Title: dctn1a (Dynactin subunit 1) in Danio rerio [A0A8M9Q1C7]

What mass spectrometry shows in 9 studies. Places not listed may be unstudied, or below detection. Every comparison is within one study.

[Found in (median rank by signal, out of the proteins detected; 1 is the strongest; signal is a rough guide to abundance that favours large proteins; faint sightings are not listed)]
ventricle  no. 860 of 5000 (1 study)
atrium  no. 940 of 5300 (1 study)
sperm  no. 900 of 4700 (1 study)
embryo  no. 1300 of 7700 (1 study)
eye  no. 840 of 2700 (1 study)
larva  no. 1100 of 3700 (2 studies, 630 to 1500)
PAC2 cells  no. 1500 of 6400 (1 study)
liver  no. 2000 of 5200 (1 study)
larval trunk  no. 2400 of 5700 (1 study)